## Trypanosoma cruzi C4B63_97g36 (Plasma membrane ATPase)

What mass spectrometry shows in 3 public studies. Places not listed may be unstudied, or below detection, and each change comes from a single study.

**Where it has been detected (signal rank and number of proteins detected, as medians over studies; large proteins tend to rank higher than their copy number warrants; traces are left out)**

- cultured cells [no. 42 of 3200 (1 study)]
- cultured cells (Trypanosoma cruzi with Rattus norvegicus) [no. 140 of 3100 (1 study)]
- trypomastigotes [no. 830 of 2300 (1 study)]

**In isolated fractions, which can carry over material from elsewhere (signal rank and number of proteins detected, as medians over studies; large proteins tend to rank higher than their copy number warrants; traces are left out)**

- cultured cells, soluble fraction [no. 60 of 2000 (1 study)]

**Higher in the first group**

- Trypanosoma cruzi Sylvio X10 metacyclic trypomastigotes purified from culture vs Trypanosoma cruzi Sylvio X10 epimastigotes from axenic culture; metacyclic trypomastigotes vs epimastigotes: 1.7x (n=4)

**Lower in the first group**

- Trypanosoma cruzi Sylvio X10 cell culture-derived trypomastigotes from infected H9-C2 cardiomyocyte cultures vs Trypanosoma cruzi Sylvio X10 epimastigotes from axenic culture; cell-derived trypomastigotes vs epimastigotes: 1.5x (n=4)